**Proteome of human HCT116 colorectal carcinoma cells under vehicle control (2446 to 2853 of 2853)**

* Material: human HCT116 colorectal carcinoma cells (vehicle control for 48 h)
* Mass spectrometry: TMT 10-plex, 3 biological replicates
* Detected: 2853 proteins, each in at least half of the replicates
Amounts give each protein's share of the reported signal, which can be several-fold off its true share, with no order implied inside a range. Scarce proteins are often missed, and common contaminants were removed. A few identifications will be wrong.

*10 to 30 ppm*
symbol	name
ABLIM1	Actin-binding LIM protein 1
ABRACL	Costars family protein ABRACL
ABRAXAS2	BRISC complex subunit Abraxas 2
ACY1	Aminoacylase-1
ADD3	Gamma-adducin
AFG2A	ATPase family gene 2 protein homolog A
AHCTF1	Protein ELYS
AIFM2	Ferroptosis suppressor protein 1
AKT1S1	Proline-rich AKT1 substrate 1
ANAPC1	Anaphase-promoting complex subunit 1
ANKFY1	Rabankyrin-5
ANKRD28	Serine/threonine-protein phosphatase 6 regulatory ankyrin repeat subunit A
APOBEC3B/APOBEC3A	DNA dC->dU-editing enzyme APOBEC-3B
ARFIP2	Arfaptin-2
ARHGAP29	Rho GTPase-activating protein 29
ARHGEF10	Rho guanine nucleotide exchange factor 10
ARMC6	Armadillo repeat-containing protein 6
ATG16L1	Autophagy-related protein 16-1
ATL2	Atlastin-2
ATP2B1	Plasma membrane calcium-transporting ATPase 1
BPNT2	Golgi-resident adenosine 3',5'-bisphosphate 3'-phosphatase
BRK1	Protein BRICK1
C1orf122	Uncharacterized protein C1orf122
C8orf82	UPF0598 protein C8orf82
CASP8	Caspase-8
CAVIN3	Caveolae-associated protein 3
CBL	E3 ubiquitin-protein ligase CBL
CBX8	Chromobox protein homolog 8
CCNT1	Cyclin-T1
CDC23	Cell division cycle protein 23 homolog
CDKN2AIPNL	CDKN2AIP N-terminal-like protein
CHAF1B	Chromatin assembly factor 1 subunit B
CHAMP1	Chromosome alignment-maintaining phosphoprotein 1
CHCHD1	Small ribosomal subunit protein mS37
CHCHD2/CHCHD2P9	Coiled-coil-helix-coiled-coil-helix domain-containing protein 2
CLDN7	Claudin-7
COA7	Cytochrome c oxidase assembly factor 7
COPS3	COP9 signalosome complex subunit 3
COQ5	2-methoxy-6-polyprenyl-1,4-benzoquinol methylase, mitochondrial
COQ8A	Atypical kinase COQ8A, mitochondrial
COQ9	Ubiquinone biosynthesis protein COQ9, mitochondrial
CPSF2	Cleavage and polyadenylation specificity factor subunit 2
CPT2	Carnitine O-palmitoyltransferase 2, mitochondrial
CRLF3	Cytokine receptor-like factor 3
CRTAP	Cartilage-associated protein
CSTF1	Cleavage stimulation factor subunit 1
CTCF	Transcriptional repressor CTCF
CTH	Cystathionine gamma-lyase
CTNNBL1	Beta-catenin-like protein 1
CUSTOS	Protein CUSTOS
CYBA	Cytochrome b-245 light chain
DARS2	Aspartate--tRNA ligase, mitochondrial
DBT	Lipoamide acyltransferase component of branched-chain alpha-keto acid dehydrogenase complex, mitochondrial
DCTN4	Dynactin subunit 4
DCTN5	Dynactin subunit 5
DDI2	Protein DDI1 homolog 2
DDX28	Probable ATP-dependent RNA helicase DDX28
DDX51	ATP-dependent RNA helicase DDX51
DGLUCY	D-glutamate cyclase, mitochondrial
DHX29	ATP-dependent RNA helicase DHX29
DNAJB4	DnaJ homolog subfamily B member 4
DNAJB6	DnaJ homolog subfamily B member 6
DNMBP	Dynamin-binding protein
DOCK7	Dedicator of cytokinesis protein 7
DPCD	Protein DPCD
DPF2	Zinc finger protein ubi-d4
DRG2	Developmentally-regulated GTP-binding protein 2
DUSP12	Dual specificity protein phosphatase 12
ECI2	Enoyl-CoA delta isomerase 2
EDC3	Enhancer of mRNA-decapping protein 3
EHBP1L1	EH domain-binding protein 1-like protein 1
EHMT2	Histone-lysine N-methyltransferase EHMT2
EIF2D	Eukaryotic translation initiation factor 2D
EMC2	ER membrane protein complex subunit 2
EPS15	Epidermal growth factor receptor substrate 15
EPS8	Epidermal growth factor receptor kinase substrate 8
ERC1/ERC2	ELKS/Rab6-interacting/CAST family member 1
ETNK1	Ethanolamine kinase 1
FAR1	Fatty acyl-CoA reductase 1
FECH	Ferrochelatase, mitochondrial
FIS1	Mitochondrial fission 1 protein
FKBP9	Peptidyl-prolyl cis-trans isomerase FKBP9
FTSJ1	tRNA (cytidine(32)/guanosine(34)-2'-O)-methyltransferase
GABPA	GA-binding protein alpha chain
GADD45GIP1	Large ribosomal subunit protein mL64
GATAD2B	Transcriptional repressor p66-beta
GINS4	DNA replication complex GINS protein SLD5
GIT1	ARF GTPase-activating protein GIT1
GLRX	Glutaredoxin-1
GLS	Glutaminase kidney isoform, mitochondrial
GNE	Bifunctional UDP-N-acetylglucosamine 2-epimerase/N-acetylmannosamine kinase
GNL2	Nucleolar GTP-binding protein 2
GPKOW	G-patch domain and KOW motifs-containing protein
GRK2/GRK3	Beta-adrenergic receptor kinase 1
HARS2	Histidine--tRNA ligase, mitochondrial
HIF1AN	Hypoxia-inducible factor 1-alpha inhibitor
HLTF	Helicase-like transcription factor
HMCES	Abasic site processing protein HMCES
HPF1	Histone PARylation factor 1
HSDL1	Inactive hydroxysteroid dehydrogenase-like protein 1
IKBKG	NF-kappa-B essential modulator
INTS14	Integrator complex subunit 14
INTS3	Integrator complex subunit 3
KEAP1	Kelch-like ECH-associated protein 1
KIF2C	Kinesin-like protein KIF2C
KRAS	GTPase KRas
KRT7	Keratin, type II cytoskeletal 7
LANCL2	LanC-like protein 2
LHPP	Phospholysine phosphohistidine inorganic pyrophosphate phosphatase
LIPA	Lysosomal acid lipase/cholesteryl ester hydrolase
LMAN2L	VIP36-like protein
LSM12	Protein LSM12
LSR	Lipolysis-stimulated lipoprotein receptor
LUC7L	Putative RNA-binding protein Luc7-like 1
LYRM7	Complex III assembly factor LYRM7
MACF1	Microtubule-actin cross-linking factor 1, isoforms 1/2/3/4/5
MACROD1	ADP-ribose glycohydrolase MACROD1
MAD1L1	Mitotic spindle assembly checkpoint protein MAD1
MAIP1	m-AAA protease-interacting protein 1, mitochondrial
MAP1S	Microtubule-associated protein 1S
MAP4K4	Mitogen-activated protein kinase kinase kinase kinase 4
MAPRE2	Microtubule-associated protein RP/EB family member 2
MAVS	Mitochondrial antiviral-signaling protein
METTL3	N(6)-adenosine-methyltransferase catalytic subunit METTL3
MIA3	Transport and Golgi organization protein 1 homolog
MIPEP	Mitochondrial intermediate peptidase
MNAT1	CDK-activating kinase assembly factor MAT1
MRPL20	Large ribosomal subunit protein bL20m
MRPL23	Large ribosomal subunit protein uL23m
MRPL48	Large ribosomal subunit protein mL48
MRPL55	Large ribosomal subunit protein mL55
MRPS11	Small ribosomal subunit protein uS11m
MRPS15	Small ribosomal subunit protein uS15m
MTHFS	5-formyltetrahydrofolate cyclo-ligase
MTOR	Serine/threonine-protein kinase mTOR
MYO1E	Unconventional myosin-Ie
MYO9B	Unconventional myosin-IXb
NCOA5	Nuclear receptor coactivator 5
NCS1	Neuronal calcium sensor 1
NDUFA12	NADH dehydrogenase [ubiquinone] 1 alpha subcomplex subunit 12
NDUFA7	NADH dehydrogenase [ubiquinone] 1 alpha subcomplex subunit 7
NDUFAF4	NADH dehydrogenase [ubiquinone] 1 alpha subcomplex assembly factor 4
NDUFB8	NADH dehydrogenase [ubiquinone] 1 beta subcomplex subunit 8, mitochondrial
NDUFS8	NADH dehydrogenase [ubiquinone] iron-sulfur protein 8, mitochondrial
NEDD4L/NEDD4	E3 ubiquitin-protein ligase NEDD4-like
NELFB	Negative elongation factor B
NMRAL1	NmrA-like family domain-containing protein 1
NOA1	Nitric oxide-associated protein 1
NOL9	Polynucleotide 5'-hydroxyl-kinase NOL9
NOP53	Ribosome biogenesis protein NOP53
NOP9	Nucleolar protein 9
NR2C2AP	Nuclear receptor 2C2-associated protein
NT5C3A	Cytosolic 5'-nucleotidase 3A
NUDT9	ADP-ribose pyrophosphatase, mitochondrial
NUFIP2	FMR1-interacting protein NUFIP2
NUMB/NUMBL	Protein numb homolog
NUP214	Nuclear pore complex protein Nup214
NUP35	Nucleoporin NUP35
OS9	Protein OS-9
OSBPL9	Oxysterol-binding protein-related protein 9
PACSIN3	Protein kinase C and casein kinase substrate in neurons protein 3
PAK1	Serine/threonine-protein kinase PAK 1
PCYT1A/PCYT1B	Choline-phosphate cytidylyltransferase A
PDXDC1	Pyridoxal-dependent decarboxylase domain-containing protein 1
PELO	Protein pelota homolog
PHAX	Phosphorylated adapter RNA export protein
PHF6	PHD finger protein 6
PIR	Pirin
PLP2	Proteolipid protein 2
POLR1B	DNA-directed RNA polymerase I subunit RPA2
POLR1G	DNA-directed RNA polymerase I subunit RPA34
POLR2C	DNA-directed RNA polymerase II subunit RPB3
POLR2E	DNA-directed RNA polymerases I, II, and III subunit RPABC1
POLR2G	DNA-directed RNA polymerase II subunit RPB7
POLRMT	DNA-directed RNA polymerase, mitochondrial
PPP2R1B	Serine/threonine-protein phosphatase 2A 65 kDa regulatory subunit A beta isoform
PPP2R5E	Serine/threonine-protein phosphatase 2A 56 kDa regulatory subunit epsilon isoform
PPP4R1	Serine/threonine-protein phosphatase 4 regulatory subunit 1
PREB	Guanine nucleotide-exchange factor SEC12
PRKAA1	5'-AMP-activated protein kinase catalytic subunit alpha-1
PRPF31	U4/U6 small nuclear ribonucleoprotein Prp31
PRPS2	Ribose-phosphate pyrophosphokinase 2
PRPSAP2	Phosphoribosyl pyrophosphate synthase-associated protein 2
PSME4	Proteasome activator complex subunit 4
PSMG2	Proteasome assembly chaperone 2
PTPMT1	Phosphatidylglycerophosphatase and protein-tyrosine phosphatase 1
RAB3GAP2	Rab3 GTPase-activating protein non-catalytic subunit
RAB4A	Ras-related protein Rab-4A
RBFOX2/RBFOX1	RNA binding protein fox-1 homolog 2
RBM15	RNA-binding protein 15
RELA	Transcription factor p65
RELL1	RELT-like protein 1
RHOT1	Mitochondrial Rho GTPase 1
RIF1	Telomere-associated protein RIF1
RIPK1	Receptor-interacting serine/threonine-protein kinase 1
RNASEH2A	Ribonuclease H2 subunit A
RPE/RPEL1	Ribulose-phosphate 3-epimerase
RPS6KA5	Ribosomal protein S6 kinase alpha-5
RPUSD3	Mitochondrial mRNA pseudouridine synthase RPUSD3
RRP36	Ribosomal RNA processing protein 36 homolog
SAP30BP	SAP30-binding protein
SCARB1	Scavenger receptor class B member 1
SCRIB	Protein scribble homolog
SDSL	Serine dehydratase-like
SEC61G	Protein transport protein Sec61 subunit gamma
SEPHS1	Selenide, water dikinase 1
SH3BGRL	Adapter SH3BGRL
SH3GLB1	Endophilin-B1
SLC25A19	Mitochondrial thiamine pyrophosphate carrier
SLC30A7	Zinc transporter 7
SLC35E1	Solute carrier family 35 member E1
SLC35F2	Solute carrier family 35 member F2
SLC39A14	Metal cation symporter ZIP14
SLX9	Ribosome biogenesis protein SLX9 homolog
SNAP23	Synaptosomal-associated protein 23
SP100	Nuclear autoantigen Sp-100
SPG21	Maspardin
SQSTM1	Sequestosome-1
ST14	Suppressor of tumorigenicity 14 protein
SYT1/SYT2	Synaptotagmin-1
TAP2/ABCB8/ABCB10	Antigen peptide transporter 2
TAX1BP3	Tax1-binding protein 3
TBCE	Tubulin-specific chaperone E
TERF2	Telomeric repeat-binding factor 2
TFB2M	Dimethyladenosine transferase 2, mitochondrial
THOC6	THO complex subunit 6
TMED5	Transmembrane emp24 domain-containing protein 5
TMEM165	Putative divalent cation/proton antiporter TMEM165
TMEM263	Transmembrane protein 263
TMEM70	Transmembrane protein 70, mitochondrial
TRAPPC3	Trafficking protein particle complex subunit 3
TRIP10	Cdc42-interacting protein 4
TRMT61A	tRNA (adenine(58)-N(1))-methyltransferase catalytic subunit TRMT61A
TSPYL1	Testis-specific Y-encoded-like protein 1
TSTD1	Thiosulfate:glutathione sulfurtransferase
UBAC2	Ubiquitin-associated domain-containing protein 2
UBE2A	Ubiquitin-conjugating enzyme E2 A
UBE2R2	Ubiquitin-conjugating enzyme E2 R2
UBE3A	Ubiquitin-protein ligase E3A
UBFD1	Ubiquitin domain-containing protein UBFD1
UBQLN4	Ubiquilin-4
UBR5	E3 ubiquitin-protein ligase UBR5
URB1	Nucleolar pre-ribosomal-associated protein 1
USP8	Ubiquitin carboxyl-terminal hydrolase 8
UTP3	Something about silencing protein 10
VPS36	Vacuolar protein-sorting-associated protein 36
VPS37B	Vacuolar protein sorting-associated protein 37B
WASL	Actin nucleation-promoting factor WASL
WWTR1	WW domain-containing transcription regulator protein 1
XPO4	Exportin-4
XRCC1	DNA repair protein XRCC1
XRN1	5'-3' exoribonuclease 1
YAP1	Transcriptional coactivator YAP1
YLPM1	YLP motif-containing protein 1
YRDC	Threonylcarbamoyl-AMP synthase
YTHDC1	YTH domain-containing protein 1
ZFAND1	AN1-type zinc finger protein 1
ZFPL1	Zinc finger protein-like 1
ZNF385A	Zinc finger protein 385A
ZNF787	Zinc finger protein 787
ZW10	Centromere/kinetochore protein zw10 homolog

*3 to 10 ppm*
gene name	protein name
ACTR10	Actin-related protein 10
ADD1	Alpha-adducin
ANKMY2	Ankyrin repeat and MYND domain-containing protein 2
ASL	Argininosuccinate lyase
ASMTL	Probable bifunctional dTTP/UTP pyrophosphatase/methyltransferase protein
ASPSCR1	Tether containing UBX domain for GLUT4
BPHL	Serine hydrolase BPHL
BRAT1	Integrator complex assembly factor BRAT1
BTAF1	TATA-binding protein-associated factor 172
C8orf33	UPF0488 protein C8orf33
CCDC51	Mitochondrial potassium channel
CD2BP2	CD2 antigen cytoplasmic tail-binding protein 2
CDC40	Pre-mRNA-processing factor 17
CDC42BPB	Serine/threonine-protein kinase MRCK beta
CEPT1	Choline/ethanolaminephosphotransferase 1
CIAO2A	Cytosolic iron-sulfur assembly component 2A
CNOT2	CCR4-NOT transcription complex subunit 2
COX7A2L	Cytochrome c oxidase subunit 7A2-like, mitochondrial
CPNE7	Copine-7
CSNK1D	Casein kinase I isoform delta
CTSZ	Cathepsin Z
DCAF8	DDB1- and CUL4-associated factor 8
DDB2	DNA damage-binding protein 2
DDX50	ATP-dependent RNA helicase DDX50
DIS3L2	DIS3-like exonuclease 2
DNAJC2	DnaJ homolog subfamily C member 2
DPP7	Dipeptidyl peptidase 2
EIF2B5	Translation initiation factor eIF2B subunit epsilon
ELP1	Elongator complex protein 1
EMC1	ER membrane protein complex subunit 1
EXOC5	Exocyst complex component 5
EXOSC6	Exosome complex component MTR3
FHOD1	FH1/FH2 domain-containing protein 1
FLAD1	FAD synthase
FOXK2	Forkhead box protein K2
FOXRED1	FAD-dependent oxidoreductase domain-containing protein 1
GFER	FAD-linked sulfhydryl oxidase ALR
GGA3	ADP-ribosylation factor-binding protein GGA3
GRN	Progranulin
GSTT2/GSTT2B	Glutathione S-transferase theta-2
GTF3C2	General transcription factor 3C polypeptide 2
HDDC2	5'-deoxynucleotidase HDDC2
HEATR6	HEAT repeat-containing protein 6
HMGA2	High mobility group protein HMGI-C
IFT27	Intraflagellar transport protein 27 homolog
INPP5K	Inositol polyphosphate 5-phosphatase K
IWS1	Protein IWS1 homolog
KIAA1671	Uncharacterized protein KIAA1671
KIAA2013	Uncharacterized protein KIAA2013
LGALSL	Galectin-related protein
LLGL2	LLGL scribble cell polarity complex component 2
LRWD1	Leucine-rich repeat and WD repeat-containing protein 1
MCAM	Cell surface glycoprotein MUC18
MFAP1	Microfibrillar-associated protein 1
MFN2	Mitofusin-2
MPC2	Mitochondrial pyruvate carrier 2
MRPL21	Large ribosomal subunit protein bL21m
MT-ND5	NADH-ubiquinone oxidoreductase chain 5
NANS	N-acetylneuraminate-9-phosphate synthase
NDUFAF2	NADH dehydrogenase [ubiquinone] 1 alpha subcomplex assembly factor 2
NHERF2	Na(+)/H(+) exchange regulatory cofactor NHE-RF2
NME7	Nucleoside diphosphate kinase homolog 7
NQO2	Ribosyldihydronicotinamide dehydrogenase [quinone]
NTPCR	Cancer-related nucleoside-triphosphatase
NTSR1	Neurotensin receptor type 1
ORC3	Origin recognition complex subunit 3
PALD1	Paladin
PBRM1	Protein polybromo-1
PCM1	Pericentriolar material 1 protein
PDPR	Pyruvate dehydrogenase phosphatase regulatory subunit, mitochondrial
PGRMC2	Membrane-associated progesterone receptor component 2
PHLDA2	Pleckstrin homology-like domain family A member 2
PICALM	Phosphatidylinositol-binding clathrin assembly protein
PIGS	GPI-anchor transamidase component PIGS
PML	Protein PML
POGLUT3	Protein O-glucosyltransferase 3
POLE3	DNA polymerase epsilon subunit 3
POLR2M	DNA-directed RNA polymerase II subunit GRINL1A, isoforms 4/5
POLR3C	DNA-directed RNA polymerase III subunit RPC3
POTEJ	POTE ankyrin domain family member J
PPP1R13L	RelA-associated inhibitor
PPP4R2	Serine/threonine-protein phosphatase 4 regulatory subunit 2
PRC1	Protein regulator of cytokinesis 1
PRIM2	DNA primase large subunit
REEP6	Receptor expression-enhancing protein 6
RFC1	Replication factor C subunit 1
RNF40	E3 ubiquitin-protein ligase BRE1B
SAMHD1	Deoxynucleoside triphosphate triphosphohydrolase SAMHD1
SCD5	Stearoyl-CoA desaturase 5
SEPTIN10	Septin-10
SLC25A20	Mitochondrial carnitine/acylcarnitine carrier protein
SLC39A10	Zinc transporter ZIP10
SMARCA1	SWI/SNF-related matrix-associated actin-dependent regulator of chromatin subfamily A member 1
SNF8	Vacuolar-sorting protein SNF8
SOAT1	Sterol O-acyltransferase 1
STAM2	Signal transducing adapter molecule 2
STRN4	Striatin-4
SUN2	SUN domain-containing protein 2
TBC1D10B	TBC1 domain family member 10B
TBC1D4	TBC1 domain family member 4
TCAF1	TRPM8 channel-associated factor 1
TIMM9	Mitochondrial import inner membrane translocase subunit Tim9
TIMMDC1	Complex I assembly factor TIMMDC1, mitochondrial
TMEM147	BOS complex subunit TMEM147
TNKS1BP1	182 kDa tankyrase-1-binding protein
TOMM6	Mitochondrial import receptor subunit TOM6 homolog
TOP2B	DNA topoisomerase 2-beta
TSEN34	tRNA-splicing endonuclease subunit Sen34
TSPO	Translocator protein
UBE4A	Ubiquitin conjugation factor E4 A
UNC119B	Protein unc-119 homolog B
UPF2	Regulator of nonsense transcripts 2
VANGL1	Vang-like protein 1
VAV2	Guanine nucleotide exchange factor VAV2
VCPIP1	Deubiquitinating protein VCPIP1
VPS37A	Vacuolar protein sorting-associated protein 37A
VPS4A	Vacuolar protein sorting-associated protein 4A
WDR6	tRNA (34-2'-O)-methyltransferase regulator WDR6
XAB2	Pre-mRNA-splicing factor SYF1
XPNPEP3	Xaa-Pro aminopeptidase 3
ZNF24	Zinc finger protein 24
ZNF706	Zinc finger protein 706

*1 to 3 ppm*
gene	protein name
ARFGEF2/ARFGEF1	Brefeldin A-inhibited guanine nucleotide-exchange protein 2
ASCC3	Activating signal cointegrator 1 complex subunit 3
CC2D1A	Coiled-coil and C2 domain-containing protein 1A
DDAH2	Putative hydrolase DDAH2
DGKA	Diacylglycerol kinase alpha
DNASE2	Deoxyribonuclease-2-alpha
EEA1	Early endosome antigen 1
ERLEC1	Endoplasmic reticulum lectin 1
GTF2E1	General transcription factor IIE subunit 1
KDM2A	Lysine-specific demethylase 2A
KLF16	Krueppel-like factor 16
LDLR/LRP8	Low-density lipoprotein receptor
MAPK9	Mitogen-activated protein kinase 9
MPRIP	Myosin phosphatase Rho-interacting protein
MRM3	rRNA methyltransferase 3, mitochondrial
RAI14	Ankycorbin
SCYL2	SCY1-like protein 2
SPC24	Kinetochore protein Spc24
ZNF185	Zinc finger protein 185

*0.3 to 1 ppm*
gene	protein name
GPC4	Glypican-4
NAPG	Gamma-soluble NSF attachment protein
NUDT16L1	Tudor-interacting repair regulator protein
RMDN3	Regulator of microtubule dynamics protein 3
TRMT6	tRNA (adenine(58)-N(1))-methyltransferase non-catalytic subunit TRM6
WTAP	Pre-mRNA-splicing regulator WTAP